Rmet_3902 – Putative short-chain dehydrogenase in Cupriavidus metallidurans

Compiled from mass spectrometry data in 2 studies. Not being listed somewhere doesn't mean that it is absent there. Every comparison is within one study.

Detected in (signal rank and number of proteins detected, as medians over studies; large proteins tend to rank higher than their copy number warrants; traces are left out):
cultured cells: #650 of 1900 (2 studies, 380 to 910)

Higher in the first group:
copper (5 days) vs untreated — Cupriavidus metallidurans CH34 cells in mineral water — 2.2-fold (n=3)
copper ions (2 days) vs untreated — Cupriavidus metallidurans CH34 cells in mineral water — 3.5-fold (n=3)
copper ions (3 days) vs untreated — Cupriavidus metallidurans CH34 cells in mineral water — 5.9-fold (n=3)
copper ions (4 days) vs untreated — Cupriavidus metallidurans CH34 cells in mineral water — 2.5-fold (n=3)